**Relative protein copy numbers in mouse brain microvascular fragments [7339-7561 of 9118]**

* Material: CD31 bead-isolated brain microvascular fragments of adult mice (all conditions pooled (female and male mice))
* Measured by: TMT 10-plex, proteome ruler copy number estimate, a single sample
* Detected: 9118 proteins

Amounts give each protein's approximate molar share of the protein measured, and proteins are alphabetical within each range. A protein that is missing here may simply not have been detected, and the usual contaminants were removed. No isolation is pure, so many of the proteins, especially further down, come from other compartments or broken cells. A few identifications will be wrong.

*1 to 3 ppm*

| Symbol | Accession | Protein name |
| --- | --- | --- |
| Abhd17b | Q7M759 | Alpha/beta hydrolase domain-containing protein 17B |
| Accs | ENSMUSP00000114687.2 | 1-aminocyclopropane-1-carboxylate synthase (non-functional) |
| Adck2 | ENSMUSP00000123563.2 | aarF domain containing kinase 2 |
| Adcy8 | ENSMUSP00000154029.2 | adenylate cyclase 8 |
| Adgrg1 | Q8K209 | Adhesion G-protein coupled receptor G1 |
| Adgrl3 | ENSMUSP00000113374.2 | adhesion G protein-coupled receptor L3 |
| Adrm1 | Q9JKV1 | Proteasomal ubiquitin receptor ADRM1 |
| Ap4b1 | ENSMUSP00000102436.2 | adaptor-related protein complex AP-4, beta 1 |
| Ap5b1 | Q3TAP4 | AP-5 complex subunit beta-1 |
| Apobr | Q8VBT6 | Apolipoprotein B receptor |
| Appbp2 | Q9DAX9 | Amyloid protein-binding protein 2 |
| Arhgap20 | ENSMUSP00000120124.2 | Rho GTPase activating protein 20 |
| Arhgap30 | ENSMUSP00000059389.9 | Rho GTPase activating protein 30 |
| Arhgap39 | P59281 | Rho GTPase-activating protein 39 |
| Atrn | Q9WU60 | Attractin |
| Atxn2 | ENSMUSP00000056715.8 | ataxin 2 |
| Baz2b | A2AUY4 | Bromodomain adjacent to zinc finger domain protein 2B |
| Bltp1 | A2AAE1 | Bridge-like lipid transfer protein family member 1 |
| Brat1 | Q8C3R1 | Integrator complex assembly factor BRAT1 |
| Btrc | ENSMUSP00000153562.2 | beta-transducin repeat containing protein |
| C2cd3 | Q52KB6 | C2 domain-containing protein 3 |
| Cacna1c | ENSMUSP00000151391.2 | calcium channel, voltage-dependent, L type, alpha 1C subunit |
| Casp2 | ENSMUSP00000121184.2 | caspase 2 |
| Ccser2 | Q3UHI0 | Serine-rich coiled-coil domain-containing protein 2 |
| Cd36 | Q08857 | Platelet glycoprotein 4 |
| Cd44 | ENSMUSP00000097265.3 | CD44 antigen |
| Cdadc1 | Q8BMD5 | Cytidine and dCMP deaminase domain-containing protein 1 |
| Cdc34 | ENSMUSP00000152000.2 | cell division cycle 34 |
| Cdc42ep2 | Q8JZX9 | Cdc42 effector protein 2 |
| Cebpz | ENSMUSP00000024885.9 | CCAAT/enhancer binding protein zeta |
| Cers4 | Q9D6J1 | Ceramide synthase 4 |
| Cilk1 | ENSMUSP00000113655.2 | ciliogenesis associated kinase 1 |
| Cit | ENSMUSP00000115802.3 | citron |
| Clock | ENSMUSP00000144022.2 | circadian locomotor output cycles kaput |
| Clvs1 | Q9D4C9 | Clavesin-1 |
| Cntrob | Q8CB62 | Centrobin |
| Cox10 | Q8CFY5 | Protoheme IX farnesyltransferase, mitochondrial |
| Crybg1 | ENSMUSP00000020017.9 | crystallin beta-gamma domain containing 1 |
| Ctdsp2 | Q8BX07 | Carboxy-terminal domain RNA polymerase II polypeptide A small phosphatase 2 |
| Cyp2u1 | Q9CX98 | Cytochrome P450 2U1 |
| Dach1 | Q9QYB2 | Dachshund homolog 1 |
| Dcaf6 | Q9DC22 | DDB1- and CUL4-associated factor 6 |
| Ddx20 | Q9JJY4 | Probable ATP-dependent RNA helicase DDX20 |
| Ddx28 | Q9CWT6 | Probable ATP-dependent RNA helicase DDX28 |
| Dgkh | D3YXJ0 | Diacylglycerol kinase eta |
| Dhx37 | ENSMUSP00000131734.2 | DEAH (Asp-Glu-Ala-His) box polypeptide 37 |
| Dhx58 | Q99J87 | ATP-dependent RNA helicase DHX58 |
| Dipk2a | Q3USZ8 | Divergent protein kinase domain 2A |
| Dnlz | Q9D113 | DNL-type zinc finger protein |
| Dvl2 | Q60838 | Segment polarity protein dishevelled homolog DVL-2 |
| Dync2h1 | Q45VK7 | Cytoplasmic dynein 2 heavy chain 1 |
| Egfr | Q01279 | Epidermal growth factor receptor |
| Eral1 | Q9CZU4 | GTPase Era, mitochondrial |
| Ets1 | P27577 | Protein C-ets-1 |
| Evc | ENSMUSP00000109791.2 | EvC ciliary complex subunit 1 |
| Exoc3l2 | ENSMUSP00000123025.3 | exocyst complex component 3-like 2 |
| Fam13a | Q8BGI4 | Protein FAM13A |
| Far2 | Q7TNT2 | Fatty acyl-CoA reductase 2 |
| Fbxl8 | Q8CIG9 | F-box/LRR-repeat protein 8 |
| Fbxo10 | Q7TQF2 | F-box only protein 10 |
| Fbxo9 | Q8BK06 | F-box only protein 9 |
| Fem1b | Q9Z2G0 | Protein fem-1 homolog B |
| Fig4 | Q91WF7 | Polyphosphoinositide phosphatase |
| Gab2 | ENSMUSP00000146200.2 | growth factor receptor bound protein 2-associated protein 2 |
| Gabra2 | P26048 | Gamma-aminobutyric acid receptor subunit alpha-2 |
| Gabrg2 | ENSMUSP00000104913.2 | gamma-aminobutyric acid (GABA) A receptor, subunit gamma 2 |
| Gga2 | Q6P5E6 | ADP-ribosylation factor-binding protein GGA2 |
| Glt28d2 | ENSMUSP00000033643.6 | glycosyltransferase 28 domain containing 2 |
| Glyctk | ENSMUSP00000047761.7 | glycerate kinase |
| Gm21992 | ENSMUSP00000128810.3 | predicted gene 21992 |
| Gprasp1 | Q5U4C1 | G-protein coupled receptor-associated sorting protein 1 |
| Grk3 | ENSMUSP00000142968.2 | G protein-coupled receptor kinase 3 |
| H3c1 | P68433 | Histone H3.1 |
| Hcn2 | ENSMUSP00000020581.3 | hyperpolarization-activated, cyclic nucleotide-gated K+ 2 |
| Hgsnat | Q3UDW8 | Heparan-alpha-glucosaminide N-acetyltransferase |
| Ift74 | Q8BKE9 | Intraflagellar transport protein 74 homolog |
| Ireb2 | Q811J3 | Iron-responsive element-binding protein 2 |
| Irf2 | P23906 | Interferon regulatory factor 2 |
| Kansl2 | Q8BQR4 | KAT8 regulatory NSL complex subunit 2 |
| Kcnd2 | Q9Z0V2 | A-type voltage-gated potassium channel KCND2 |
| Kif1b | Q60575 | Kinesin-like protein KIF1B |
| Kif3c | O35066 | Kinesin-like protein KIF3C |
| Klc3 | ENSMUSP00000104097.2 | kinesin light chain 3 |
| Ktn1 | ENSMUSP00000022391.8 | kinectin 1 |
| Lacc1 | Q8BZT9 | Purine nucleoside phosphorylase LACC1 |
| Lats1 | ENSMUSP00000041915.7 | large tumor suppressor |
| Lingo1 | Q9D1T0 | Leucine-rich repeat and immunoglobulin-like domain-containing nogo receptor-interacting protein 1 |
| Lrp5 | Q91VN0 | Low-density lipoprotein receptor-related protein 5 |
| Lrrc14 | Q8VC16 | Leucine-rich repeat-containing protein 14 |
| Lrrc45 | Q8CIM1 | Leucine-rich repeat-containing protein 45 |
| Ltbp4 | ENSMUSP00000113523.2 | latent transforming growth factor beta binding protein 4 |
| Lyst | ENSMUSP00000106188.2 | lysosomal trafficking regulator |
| Magi1 | ENSMUSP00000144881.2 | membrane associated guanylate kinase, WW and PDZ domain containing 1 |
| Man1c1 | ENSMUSP00000037949.4 | mannosidase, alpha, class 1C, member 1 |
| Map7 | ENSMUSP00000020173.10 | microtubule-associated protein 7 |
| Mast4 | ENSMUSP00000131651.2 | microtubule associated serine/threonine kinase family member 4 |
| Mbnl2 | Q8C181 | Muscleblind-like protein 2 |
| Mboat1 | Q8BH98 | Membrane-bound glycerophospholipid O-acyltransferase 1 |
| Med12 | ENSMUSP00000112852.2 | mediator complex subunit 12 |
| Med25 | ENSMUSP00000146817.2 | mediator complex subunit 25 |
| Mest | Q07646 | Mesoderm-specific transcript protein |
| Metap1d | Q9CPW9 | Methionine aminopeptidase 1D, mitochondrial |
| Mfhas1 | ENSMUSP00000147927.2 | malignant fibrous histiocytoma amplified sequence 1 |
| Mgat4a | Q812G0 | Alpha-1,3-mannosyl-glycoprotein 4-beta-N-acetylglucosaminyltransferase A |
| Mia2 | ENSMUSP00000135100.2 | MIA SH3 domain ER export factor 2 |
| Mib1 | Q80SY4 | E3 ubiquitin-protein ligase MIB1 |
| Minpp1 | Q9Z2L6 | Multiple inositol polyphosphate phosphatase 1 |
| Mob3b | Q8VE04 | MOB kinase activator 3B |
| Mospd2 | Q9CWP6 | Motile sperm domain-containing protein 2 |
| Msl1 | Q6PDM1 | Male-specific lethal 1 homolog |
| mt-Nd2 | P03893 | NADH-ubiquinone oxidoreductase chain 2 |
| Mtrf1l | Q8BJU9 | Peptide chain release factor 1-like, mitochondrial |
| Mxra7 | ENSMUSP00000038213.6 | matrix-remodelling associated 7 |
| N4bp2l2 | Q8JZS6 | NEDD4-binding protein 2-like 2 |
| Nectin1 | Q9JKF6 | Nectin-1 |
| Ngrn | Q99KS2 | Neugrin |
| Noa1 | Q9JJG9 | Nitric oxide-associated protein 1 |
| Notch1 | Q01705 | Neurogenic locus notch homolog protein 1 |
| Nr1h2 | ENSMUSP00000103543.2 | nuclear receptor subfamily 1, group H, member 2 |
| Nr2c1 | Q505F1 | Nuclear receptor subfamily 2 group C member 1 |
| Osbpl7 | ENSMUSP00000126902.2 | oxysterol binding protein-like 7 |
| Pard6g | Q9JK84 | Partitioning defective 6 homolog gamma |
| Pbx2 | ENSMUSP00000133766.2 | pre B cell leukemia homeobox 2 |
| Pcgf6 | Q99NA9 | Polycomb group RING finger protein 6 |
| Pcsk1 | P63239 | Neuroendocrine convertase 1 |
| Pelp1 | Q9DBD5 | Proline-, glutamic acid- and leucine-rich protein 1 |
| Phf12 | Q5SPL2 | PHD finger protein 12 |
| Phospho1 | Q8R2H9 | Phosphoethanolamine/phosphocholine phosphatase |
| Pibf1 | ENSMUSP00000022650.8 | progesterone immunomodulatory binding factor 1 |
| Pign | ENSMUSP00000140844.2 | phosphatidylinositol glycan anchor biosynthesis, class N |
| Pigo | ENSMUSP00000069749.6 | phosphatidylinositol glycan anchor biosynthesis, class O |
| Pik3r6 | Q3U6Q4 | Phosphoinositide 3-kinase regulatory subunit 6 |
| Plch1 | ENSMUSP00000047693.10 | phospholipase C, eta 1 |
| Plekhh2 | Q8C115 | Pleckstrin homology domain-containing family H member 2 |
| Poc5 | Q9DBS8 | Centrosomal protein POC5 |
| Pon1 | P52430 | Serum paraoxonase/arylesterase 1 |
| Ppp2r2c | Q8BG02 | Serine/threonine-protein phosphatase 2A 55 kDa regulatory subunit B gamma isoform |
| Ppp2r3a | ENSMUSP00000075327.6 | protein phosphatase 2, regulatory subunit B'', alpha |
| Ppp2r3c | Q9JK24 | Serine/threonine-protein phosphatase 2A regulatory subunit B'' subunit gamma |
| Prss23 | ENSMUSP00000147219.2 | protease, serine 23 |
| Ptprd | ENSMUSP00000133973.2 | protein tyrosine phosphatase, receptor type, D |
| Rab39a | Q8BHD0 | Ras-related protein Rab-39A |
| Raf1 | Q99N57 | RAF proto-oncogene serine/threonine-protein kinase |
| Rasgrf2 | P70392 | Ras-specific guanine nucleotide-releasing factor 2 |
| Rcan1 | Q9JHG6 | Calcipressin-1 |
| Relb | ENSMUSP00000050166.9 | avian reticuloendotheliosis viral (v-rel) oncogene related B |
| Rims1 | ENSMUSP00000080259.8 | regulating synaptic membrane exocytosis 1 |
| Rnf135 | Q9CWS1 | E3 ubiquitin-protein ligase RNF135 |
| Rnf139 | ENSMUSP00000046467.7 | ring finger protein 139 |
| Rnf167 | Q91XF4 | E3 ubiquitin-protein ligase RNF167 |
| Rpgr | ENSMUSP00000111196.2 | retinitis pigmentosa GTPase regulator |
| Rpp38 | ENSMUSP00000050992.7 | ribonuclease P/MRP 38 subunit |
| Rps6ka2 | Q9WUT3 | Ribosomal protein S6 kinase alpha-2 |
| Runx1 | ENSMUSP00000131079.2 | runt related transcription factor 1 |
| S100a9 | P31725 | Protein S100-A9 |
| Scara3 | Q8C850 | Scavenger receptor class A member 3 |
| Scg3 | P47867 | Secretogranin-3 |
| Serpinf2 | Q61247 | Alpha-2-antiplasmin |
| Serping1 | P97290 | Plasma protease C1 inhibitor |
| Sez6l | ENSMUSP00000143160.2 | seizure related 6 homolog like |
| Sgsh | ENSMUSP00000005173.5 | N-sulfoglucosamine sulfohydrolase (sulfamidase) |
| Sh3gl3 | ENSMUSP00000137621.2 | SH3-domain GRB2-like 3 |
| Shmt1 | ENSMUSP00000134318.2 | serine hydroxymethyltransferase 1 (soluble) |
| Shprh | Q7TPQ3 | E3 ubiquitin-protein ligase SHPRH |
| Sike1 | Q9CPR7 | Suppressor of IKBKE 1 |
| Sin3b | Q62141 | Paired amphipathic helix protein Sin3b |
| Slc26a2 | Q62273 | Sulfate transporter |
| Slc30a4 | ENSMUSP00000097056.4 | solute carrier family 30 (zinc transporter), member 4 |
| Slc35e1 | Q8CD26 | Solute carrier family 35 member E1 |
| Slc41a1 | Q8BJA2 | Solute carrier family 41 member 1 |
| Slc45a4 | Q0P5V9 | Solute carrier family 45 member 4 |
| Slc50a1 | ENSMUSP00000103084.2 | solute carrier family 50 (sugar transporter), member 1 |
| Smg5 | Q6ZPY2 | Nonsense-mediated mRNA decay factor SMG5 |
| Smg7 | Q5RJH6 | Nonsense-mediated mRNA decay factor SMG7 |
| Smurf2 | A2A5Z6 | E3 ubiquitin-protein ligase SMURF2 |
| Snip1 | Q8BIZ6 | Smad nuclear-interacting protein 1 |
| Son | Q9QX47 | Protein SON |
| Spag1 | Q80ZX8 | Sperm-associated antigen 1 |
| Spta1 | P08032 | Spectrin alpha chain, erythrocytic 1 |
| Ssh1 | Q76I79 | Protein phosphatase Slingshot homolog 1 |
| Stard7 | Q8R1R3 | StAR-related lipid transfer protein 7, mitochondrial |
| Steap1 | Q9CWR7 | STEAP1 protein |
| Syn3 | Q8JZP2 | Synapsin-3 |
| Tarbp2 | ENSMUSP00000121748.2 | TARBP2, RISC loading complex RNA binding subunit |
| Tasor | Q69ZR9 | Protein TASOR |
| Tbx1 | ENSMUSP00000009241.7 |  |
| Tceal1 | Q921P9 | Transcription elongation factor A protein-like 1 |
| Tchp | Q3TVW5 | Trichoplein keratin filament-binding protein |
| Tgs1 | Q923W1 | Trimethylguanosine synthase |
| Tmem101 | Q91VP7 | Transmembrane protein 101 |
| Tmtc1 | Q3UV71 | Protein O-mannosyl-transferase TMTC1 |
| Togaram1 | Q6A070 | TOG array regulator of axonemal microtubules protein 1 |
| Tom1l1 | Q923U0 | TOM1-like protein 1 |
| Trafd1 | Q3UDK1 | TRAF-type zinc finger domain-containing protein 1 |
| Trak1 | ENSMUSP00000148026.2 | trafficking protein, kinesin binding 1 |
| Tril | Q9DBY4 | TLR4 interactor with leucine rich repeats |
| Trim13 | Q9CYB0 | E3 ubiquitin-protein ligase TRIM13 |
| Trim36 | ENSMUSP00000129771.2 | tripartite motif-containing 36 |
| Trim5 | ENSMUSP00000050084.10 | tripartite motif-containing 5 |
| Tsen54 | Q8C2A2 | tRNA-splicing endonuclease subunit Sen54 |
| Ttc19 | Q8CC21 | Tetratricopeptide repeat protein 19, mitochondrial |
| Ttc28 | Q80XJ3 | Tetratricopeptide repeat protein 28 |
| Ttf1 | Q62187 | Transcription termination factor 1 |
| Ubr5 | ENSMUSP00000105965.4 | ubiquitin protein ligase E3 component n-recognin 5 |
| Unkl | Q5FWH2 | Putative E3 ubiquitin-protein ligase UNKL |
| Usp16 | ENSMUSP00000114058.2 | ubiquitin specific peptidase 16 |
| Utp25 | ENSMUSP00000141676.2 | UTP25 small subunit processome component |
| Vezf1 | ENSMUSP00000018521.5 | vascular endothelial zinc finger 1 |
| Vps13b | Q80TY5 | Intermembrane lipid transfer protein VPS13B |
| Wdfy4 | E9Q2M9 | WD repeat- and FYVE domain-containing protein 4 |
| Wdr76 | A6PWY4 | WD repeat-containing protein 76 |
| Wdr81 | ENSMUSP00000113939.3 | WD repeat domain 81 |
| Wnk2 | ENSMUSP00000125539.2 | WNK lysine deficient protein kinase 2 |
| Wrap53 | Q8VC51 | Telomerase Cajal body protein 1 |
| Wwtr1 | Q9EPK5 | WW domain-containing transcription regulator protein 1 |
| Ythdc2 | B2RR83 | 3'-5' RNA helicase YTHDC2 |
| Zbtb44 | Q8R0A2 | Zinc finger and BTB domain-containing protein 44 |
| Zfp407 | ENSMUSP00000118361.2 | zinc finger protein 407 |
| Zfp691 | ENSMUSP00000053013.5 | zinc finger protein 691 |
| Zkscan8 | ENSMUSP00000153171.2 | zinc finger with KRAB and SCAN domains 8 |
| Znf330 | Q922H9 | Zinc finger protein 330 |
| Znhit6 | Q3UFB2 | Box C/D snoRNA protein 1 |
| Zswim8 | Q3UHH1 | Zinc finger SWIM domain-containing protein 8 |